LOC291543 – Protein LOC291543 in Rattus norvegicus

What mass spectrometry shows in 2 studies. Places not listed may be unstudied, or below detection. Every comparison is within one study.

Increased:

- 1 day of differentiation vs undifferentiated myoblasts — membrane-enriched fraction of rat L6 myoblast cell line differentiated into myotubes — 1.8x (n=3)
- 3 days of differentiation vs undifferentiated myoblasts — membrane-enriched fraction of rat L6 myoblast cell line differentiated into myotubes — 2.6x (n=3)
- 7-day myotubes vs undifferentiated myoblasts — membrane-enriched fraction of rat L6 myoblast cell line differentiated into myotubes — 3.3x (n=3)

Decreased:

- bile acid diet (1% w/w, 10 days) vs control diet — colonic epithelial cells isolated from male Wistar Munich rats — 1.6x (n=5)